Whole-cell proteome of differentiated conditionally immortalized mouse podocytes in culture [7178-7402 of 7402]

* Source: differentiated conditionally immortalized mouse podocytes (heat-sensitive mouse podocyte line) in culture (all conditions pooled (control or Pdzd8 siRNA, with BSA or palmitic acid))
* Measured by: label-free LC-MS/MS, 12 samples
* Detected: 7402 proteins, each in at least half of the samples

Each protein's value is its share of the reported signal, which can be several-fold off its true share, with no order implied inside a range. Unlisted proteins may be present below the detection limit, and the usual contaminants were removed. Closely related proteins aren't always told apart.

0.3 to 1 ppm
{"Gene": "2700097O09Rik", "Name": "RIKEN cDNA 2700097O09 gene"}
{"Gene": "Abtb1", "Name": "Ankyrin repeat and BTB/POZ domain-containing protein 1"}
{"Gene": "Adck2", "Name": "Uncharacterized aarF domain-containing protein kinase 2"}
{"Gene": "Ankrd33b", "Name": "Ankyrin repeat domain-containing protein 33B"}
{"Gene": "Btbd7", "Name": "BTB/POZ domain-containing protein 7"}
{"Gene": "Btrc", "Name": "F-box/WD repeat-containing protein 1A"}
{"Gene": "Cdc34", "Name": "Ubiquitin-conjugating enzyme E2 R1"}
{"Gene": "Chst11", "Name": "Carbohydrate sulfotransferase 11"}
{"Gene": "Coro1a", "Name": "Coronin-1A"}
{"Gene": "Crebl2", "Name": "cAMP-responsive element-binding protein-like 2"}
{"Gene": "Cyp2u1", "Name": "Cytochrome P450 2U1"}
{"Gene": "Dennd3", "Name": "DENN domain-containing protein 3"}
{"Gene": "Dpy30", "Name": "Protein dpy-30 homolog"}
{"Gene": "Dse", "Name": "Dermatan-sulfate epimerase"}
{"Gene": "Dtwd1", "Name": "tRNA-uridine aminocarboxypropyltransferase 1"}
{"Gene": "Enpp1", "Name": "Ectonucleotide pyrophosphatase/phosphodiesterase family member 1"}
{"Gene": "Entpd7", "Name": "Ectonucleoside triphosphate diphosphohydrolase 7"}
{"Gene": "Epha7", "Name": "Ephrin type-A receptor 7"}
{"Gene": "Etv3", "Name": "ETS translocation variant 3"}
{"Gene": "Ezh2", "Name": "Histone-lysine N-methyltransferase EZH2"}
{"Gene": "Fpgt", "Name": "Fucose-1-phosphate guanylyltransferase"}
{"Gene": "Fzd8", "Name": "Frizzled-8"}
{"Gene": "Gzf1", "Name": "GDNF-inducible zinc finger protein 1"}
{"Gene": "Haus6", "Name": "HAUS augmin-like complex, subunit 6"}
{"Gene": "Ip6k2", "Name": "Inositol hexakisphosphate kinase 2"}
{"Gene": "Isyna1", "Name": "Inositol-3-phosphate synthase 1"}
{"Gene": "Kat6a", "Name": "Histone acetyltransferase KAT6A"}
{"Gene": "Katnbl1", "Name": "KATNB1-like protein 1"}
{"Gene": "Kbtbd7", "Name": "Kelch repeat and BTB (POZ) domain containing 7"}
{"Gene": "Klhl5", "Name": "Kelch-like 5"}
{"Gene": "Lats2", "Name": "Serine/threonine-protein kinase LATS2"}
{"Gene": "Lrp11", "Name": "Low-density lipoprotein receptor-related protein 11"}
{"Gene": "Map3k11", "Name": "Mitogen-activated protein kinase kinase kinase 11"}
{"Gene": "Mapk8ip1", "Name": "C-Jun-amino-terminal kinase-interacting protein 1"}
{"Gene": "Mfap3", "Name": "Microfibril-associated glycoprotein 3"}
{"Gene": "Mrc2", "Name": "C-type mannose receptor 2"}
{"Gene": "Ndor1", "Name": "NADPH-dependent diflavin oxidoreductase 1"}
{"Gene": "Nubpl", "Name": "Iron-sulfur cluster transfer protein NUBPL"}
{"Gene": "Nudt6", "Name": "Nucleoside diphosphate-linked moiety X motif 6"}
{"Gene": "Parp8", "Name": "Protein mono-ADP-ribosyltransferase PARP8"}
{"Gene": "Pibf1", "Name": "Progesterone immunomodulatory binding factor 1"}
{"Gene": "Ppp3cb", "Name": "Serine/threonine-protein phosphatase 2B catalytic subunit beta isoform"}
{"Gene": "Ptov1", "Name": "Prostate tumor-overexpressed gene 1 protein homolog"}
{"Gene": "Rab27b", "Name": "Ras-related protein Rab-27B"}
{"Gene": "Rab43", "Name": "Ras-related protein Rab-43"}
{"Gene": "Rif1", "Name": "Telomere-associated protein RIF1"}
{"Gene": "Rundc1", "Name": "RUN domain-containing protein 1"}
{"Gene": "Sdc3", "Name": "Syndecan-3"}
{"Gene": "Sergef", "Name": "Secretion-regulating guanine nucleotide exchange factor"}
{"Gene": "Sgce", "Name": "Epsilon-sarcoglycan"}
{"Gene": "Smo", "Name": "Protein smoothened"}
{"Gene": "Smyd4", "Name": "Protein-lysine N-methyltransferase SMYD4"}
{"Gene": "Tada1", "Name": "Transcriptional adapter 1"}
{"Gene": "Tecpr2", "Name": "Tectonin beta-propeller repeat containing 2"}
{"Gene": "Tef", "Name": "Thyrotroph embryonic factor"}
{"Gene": "Tfpi", "Name": "Tissue factor pathway inhibitor"}
{"Gene": "Tg", "Name": "Thyroglobulin"}
{"Gene": "Thap12", "Name": "52 kDa repressor of the inhibitor of the protein kinase"}
{"Gene": "Tmem131l", "Name": "Transmembrane protein 131-like"}
{"Gene": "Tmem39a", "Name": "Transmembrane protein 39A"}
{"Gene": "Togaram1", "Name": "TOG array regulator of axonemal microtubules protein 1"}
{"Gene": "Top1mt", "Name": "DNA topoisomerase I, mitochondrial"}
{"Gene": "Trak1", "Name": "Trafficking kinesin-binding protein 1"}
{"Gene": "Trim45", "Name": "E3 ubiquitin-protein ligase TRIM45"}
{"Gene": "Vps9d1", "Name": "VPS9 domain-containing protein 1"}
{"Gene": "Xpc", "Name": "DNA repair protein complementing XP-C cells homolog"}
{"Gene": "Zfp217", "Name": "Zinc finger protein 217"}
{"Gene": "Zfp617", "Name": "Zfp617 protein"}
{"Gene": "Znf511", "Name": "Zinc finger protein 511"}
{"Gene": "Znf672", "Name": "Zinc finger protein 672"}
{"Gene": "Znf800", "Name": "Zinc finger protein 800"}

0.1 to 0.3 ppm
{"Symbol": "Abhd17c", "Protein name": "Alpha/beta hydrolase domain-containing protein 17C"}
{"Symbol": "Acox2", "Protein name": "Peroxisomal acyl-coenzyme A oxidase 2"}
{"Symbol": "Acvr2a", "Protein name": "Activin receptor type-2A"}
{"Symbol": "Ahi1", "Protein name": "Jouberin"}
{"Symbol": "Aopep", "Protein name": "Aminopeptidase O"}
{"Symbol": "Ap3s2", "Protein name": "AP-3 complex subunit sigma-2"}
{"Symbol": "Ar", "Protein name": "Androgen receptor"}
{"Symbol": "Arhgap18", "Protein name": "Rho GTPase-activating protein 18"}
{"Symbol": "Arhgap26", "Protein name": "Rho GTPase-activating protein 26"}
{"Symbol": "B3gnt4", "Protein name": "N-acetyllactosaminide beta-1,3-N-acetylglucosaminyltransferase 4"}
{"Symbol": "Bhlhe41", "Protein name": "Class E basic helix-loop-helix protein 41"}
{"Symbol": "Cand2", "Protein name": "Cullin-associated NEDD8-dissociated protein 2"}
{"Symbol": "Cbarp", "Protein name": "Voltage-dependent calcium channel beta subunit-associated regulatory protein"}
{"Symbol": "Ccdc61", "Protein name": "Centrosomal protein CCDC61"}
{"Symbol": "Ccdc66", "Protein name": "Coiled-coil domain-containing protein 66"}
{"Symbol": "Ccp110", "Protein name": "Centriolar coiled-coil protein of 110 kDa"}
{"Symbol": "Cdh13", "Protein name": "Cadherin-13"}
{"Symbol": "Cdk8", "Protein name": "Cyclin-dependent kinase 8"}
{"Symbol": "Chd3", "Protein name": "DNA helicase"}
{"Symbol": "Chd6", "Protein name": "Chromodomain-helicase-DNA-binding protein 6"}
{"Symbol": "Cox15", "Protein name": "Heme A synthase COX15"}
{"Symbol": "Crcp", "Protein name": "DNA-directed RNA polymerase III subunit RPC9"}
{"Symbol": "Dipk2a", "Protein name": "Divergent protein kinase domain 2A"}
{"Symbol": "Dus1l", "Protein name": "tRNA-dihydrouridine(16/17) synthase [NAD(P)(+)]-like"}
{"Symbol": "Epc2", "Protein name": "Enhancer of polycomb homolog 2"}
{"Symbol": "Fastkd3", "Protein name": "FAST kinase domain-containing protein 3, mitochondrial"}
{"Symbol": "Fbrs", "Protein name": "Probable fibrosin-1"}
{"Symbol": "Fbxo28", "Protein name": "F-box only protein 28"}
{"Symbol": "Fbxo33", "Protein name": "F-box only protein 33"}
{"Symbol": "Fbxw4", "Protein name": "F-box/WD repeat-containing protein 4"}
{"Symbol": "Fcho1", "Protein name": "F-BAR domain only protein 1"}
{"Symbol": "Fem1c", "Protein name": "Protein fem-1 homolog C"}
{"Symbol": "Flt4", "Protein name": "Vascular endothelial growth factor receptor 3"}
{"Symbol": "Fzr1", "Protein name": "Fizzy-related protein homolog"}
{"Symbol": "Gba2", "Protein name": "Non-lysosomal glucosylceramidase"}
{"Symbol": "Gbp4", "Protein name": "Guanylate-binding protein 4"}
{"Symbol": "Gm49359", "Protein name": "Zinc finger protein 935"}
{"Symbol": "Gpbp1l1", "Protein name": "Vasculin-like protein 1"}
{"Symbol": "Gsap", "Protein name": "Gamma-secretase-activating protein"}
{"Symbol": "Herc6", "Protein name": "E3 ISG15--protein ligase Herc6"}
{"Symbol": "Hmces", "Protein name": "Abasic site processing protein HMCES"}
{"Symbol": "Hmgcr", "Protein name": "3-hydroxy-3-methylglutaryl-coenzyme A reductase"}
{"Symbol": "Hps4", "Protein name": "BLOC-3 complex member HPS4"}
{"Symbol": "Inka1", "Protein name": "PAK4-inhibitor INKA1"}
{"Symbol": "Iqgap2", "Protein name": "Ras GTPase-activating-like protein IQGAP2"}
{"Symbol": "Itpripl2", "Protein name": "Inositol 1,4,5-trisphosphate receptor-interacting protein-like 2"}
{"Symbol": "Kat6b", "Protein name": "Histone acetyltransferase KAT6B"}
{"Symbol": "Katnip", "Protein name": "Katanin-interacting protein"}
{"Symbol": "Kdm6b", "Protein name": "Lysine-specific demethylase 6B"}
{"Symbol": "Klhl12", "Protein name": "Kelch-like protein 12"}
{"Symbol": "Lcp1", "Protein name": "Plastin-2"}
{"Symbol": "Ldlrad3", "Protein name": "Low-density lipoprotein receptor class A domain-containing protein 3"}
{"Symbol": "Lmo4", "Protein name": "LIM domain transcription factor LMO4"}
{"Symbol": "Loxl3", "Protein name": "Lysyl oxidase homolog 3"}
{"Symbol": "Mafg", "Protein name": "Transcription factor MafG"}
{"Symbol": "Mafk", "Protein name": "Transcription factor MafK"}
{"Symbol": "Mapk6", "Protein name": "Mitogen-activated protein kinase 6"}
{"Symbol": "Mettl14", "Protein name": "N(6)-adenosine-methyltransferase non-catalytic subunit METTL14"}
{"Symbol": "Mettl25", "Protein name": "Probable methyltransferase-like protein 25"}
{"Symbol": "Midn", "Protein name": "Midnolin"}
{"Symbol": "Mn1", "Protein name": "Transcriptional activator MN1"}
{"Symbol": "Mrm3", "Protein name": "rRNA methyltransferase 3, mitochondrial"}
{"Symbol": "Mrpl18", "Protein name": "Large ribosomal subunit protein uL18m"}
{"Symbol": "Mrs2", "Protein name": "Magnesium transporter MRS2 homolog, mitochondrial"}
{"Symbol": "Mtf2", "Protein name": "Metal-response element-binding transcription factor 2"}
{"Symbol": "Mtrf1", "Protein name": "Peptide chain release factor 1, mitochondrial"}
{"Symbol": "Nanos1", "Protein name": "Nanos homolog 1"}
{"Symbol": "Ncapd3", "Protein name": "Condensin-2 complex subunit D3"}
{"Symbol": "Ncapg2", "Protein name": "Condensin-2 complex subunit G2"}
{"Symbol": "Neil1", "Protein name": "Endonuclease 8-like 1"}
{"Symbol": "Nepro", "Protein name": "Nucleolus and neural progenitor protein"}
{"Symbol": "Nhsl1", "Protein name": "NHS-like protein 1"}
{"Symbol": "Ninl", "Protein name": "Ninein-like protein"}
{"Symbol": "Nme6", "Protein name": "Nucleoside diphosphate kinase 6"}
{"Symbol": "Nom1", "Protein name": "Nucleolar MIF4G domain-containing protein 1"}
{"Symbol": "Nr1d1", "Protein name": "Nuclear receptor subfamily 1 group D member 1"}
{"Symbol": "Nufip1", "Protein name": "FMR1-interacting protein NUFIP1"}
{"Symbol": "Oit3", "Protein name": "Oncoprotein-induced transcript 3 protein"}
{"Symbol": "Oscp1", "Protein name": "Protein OSCP1"}
{"Symbol": "Pcdh19", "Protein name": "Protocadherin-19"}
{"Symbol": "Pde4a", "Protein name": "3',5'-cyclic-AMP phosphodiesterase 4A"}
{"Symbol": "Pgm2l1", "Protein name": "Glucose 1,6-bisphosphate synthase"}
{"Symbol": "Phlpp2", "Protein name": "PH domain leucine-rich repeat-containing protein phosphatase 2"}
{"Symbol": "Plxna3", "Protein name": "Plexin-A3"}
{"Symbol": "Polg", "Protein name": "DNA polymerase subunit gamma-1"}
{"Symbol": "Polr2d", "Protein name": "DNA-directed RNA polymerase II subunit RPB4"}
{"Symbol": "Polrmt", "Protein name": "DNA-directed RNA polymerase, mitochondrial"}
{"Symbol": "Pot1b", "Protein name": "Protection of telomeres protein 1"}
{"Symbol": "Ppm1k", "Protein name": "Protein phosphatase Mn(2+)-dependent 1K"}
{"Symbol": "Prim1", "Protein name": "DNA primase small subunit"}
{"Symbol": "Prim2", "Protein name": "DNA primase large subunit"}
{"Symbol": "Prkcz", "Protein name": "Protein kinase C zeta type"}
{"Symbol": "Prrg4", "Protein name": "Transmembrane gamma-carboxyglutamic acid protein 4"}
{"Symbol": "Q5XFZ0", "Protein name": "UPF0711 protein C18orf21 homolog"}
{"Symbol": "Ralgps1", "Protein name": "Ras-specific guanine nucleotide-releasing factor RalGPS1"}
{"Symbol": "Rasa4", "Protein name": "Ras GTPase-activating protein 4"}
{"Symbol": "Recql5", "Protein name": "ATP-dependent DNA helicase Q5"}
{"Symbol": "Rell1", "Protein name": "RELT-like protein 1"}
{"Symbol": "Reps2", "Protein name": "RalBP1-associated Eps domain-containing protein 2"}
{"Symbol": "Retsat", "Protein name": "All-trans-retinol 13,14-reductase"}
{"Symbol": "Rexo1", "Protein name": "RNA exonuclease 1 homolog"}
{"Symbol": "Rfx7", "Protein name": "DNA-binding protein RFX7"}
{"Symbol": "Rgs3", "Protein name": "Regulator of G-protein signaling 3"}
{"Symbol": "Rhobtb3", "Protein name": "Rho-related BTB domain-containing protein 3"}
{"Symbol": "Rilpl2", "Protein name": "RILP-like protein 2"}
{"Symbol": "Rnf130", "Protein name": "E3 ubiquitin-protein ligase RNF130"}
{"Symbol": "Rtn4r", "Protein name": "Reticulon-4 receptor"}
{"Symbol": "Sall1", "Protein name": "Sal-like protein 1"}
{"Symbol": "Sgsm2", "Protein name": "Small G protein signaling modulator 2"}
{"Symbol": "Sh3rf3", "Protein name": "E3 ubiquitin-protein ligase SH3RF3"}
{"Symbol": "Slc25a28", "Protein name": "Mitoferrin-2"}
{"Symbol": "Slc35f5", "Protein name": "Solute carrier family 35 member F5"}
{"Symbol": "Slf2", "Protein name": "SMC5-SMC6 complex localization factor protein 2"}
{"Symbol": "Sox8", "Protein name": "Transcription factor SOX-8"}
{"Symbol": "Steap3", "Protein name": "Metalloreductase STEAP3"}
{"Symbol": "Talpid3", "Protein name": "Protein TALPID3"}
{"Symbol": "Tarbp1", "Protein name": "tRNA (guanosine(18)-2'-O)-methyltransferase TARBP1"}
{"Symbol": "Tasor2", "Protein name": "Protein TASOR 2"}
{"Symbol": "Tent4a", "Protein name": "Terminal nucleotidyltransferase 4A"}
{"Symbol": "Tinf2", "Protein name": "TERF1-interacting nuclear factor 2"}
{"Symbol": "Tmem39b", "Protein name": "Transmembrane protein 39B"}
{"Symbol": "Tmem98", "Protein name": "Transmembrane protein 98"}
{"Symbol": "Tstd2", "Protein name": "Thiosulfate sulfurtransferase/rhodanese-like domain-containing protein 2"}
{"Symbol": "Ttll1", "Protein name": "Polyglutamylase complex subunit TTLL1"}
{"Symbol": "Wnk3", "Protein name": "Serine/threonine-protein kinase WNK3"}
{"Symbol": "Wsb2", "Protein name": "WD repeat and SOCS box-containing protein 2"}
{"Symbol": "Zbtb10", "Protein name": "Zinc finger and BTB domain containing 10"}
{"Symbol": "Zbtb41", "Protein name": "Zinc finger and BTB domain-containing protein 41"}
{"Symbol": "Zc3h10", "Protein name": "Zinc finger CCCH domain-containing protein 10"}
{"Symbol": "Zc3h6", "Protein name": "Zinc finger CCCH domain-containing protein 6"}
{"Symbol": "Zmym1", "Protein name": "Zinc finger, MYM domain containing 1"}
{"Symbol": "Znf503", "Protein name": "Zinc finger protein 503"}
{"Symbol": "Znf507", "Protein name": "Zinc finger protein 507"}

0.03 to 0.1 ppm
{"Gene": "Acaa1b", "Protein": "3-ketoacyl-CoA thiolase B, peroxisomal"}
{"Gene": "Casp2", "Protein": "Caspase-2"}
{"Gene": "Clk4", "Protein": "Dual specificity protein kinase CLK4"}
{"Gene": "Cry1", "Protein": "Cryptochrome-1"}
{"Gene": "Elavl2", "Protein": "ELAV-like protein 2"}
{"Gene": "Fam53a", "Protein": "Protein FAM53A"}
{"Gene": "Kics2", "Protein": "KICSTOR subunit 2"}
{"Gene": "Lsm7", "Protein": "U6 snRNA-associated Sm-like protein LSm7"}
{"Gene": "Malrd1", "Protein": "MAM and LDL-receptor class A domain-containing protein 1"}
{"Gene": "Maml2", "Protein": "Mastermind like transcriptional coactivator 2"}
{"Gene": "Marchf6", "Protein": "E3 ubiquitin-protein ligase MARCHF6"}
{"Gene": "Mms22l", "Protein": "Protein MMS22-like"}
{"Gene": "Patz1", "Protein": "POZ (BTB) and AT hook-containing zinc finger 1"}
{"Gene": "Ptprd", "Protein": "Receptor-type tyrosine-protein phosphatase delta"}
{"Gene": "Pwwp2a", "Protein": "PWWP domain-containing protein 2A"}
{"Gene": "Setx", "Protein": "Probable helicase senataxin"}
{"Gene": "Sp140", "Protein": "Sp140 nuclear body protein"}
{"Gene": "Timeless", "Protein": "Protein timeless homolog"}
{"Gene": "Ulk2", "Protein": "Serine/threonine-protein kinase ULK2"}
{"Gene": "Unkl", "Protein": "Putative E3 ubiquitin-protein ligase UNKL"}
{"Gene": "Zbtb40", "Protein": "Zinc finger and BTB domain containing 40"}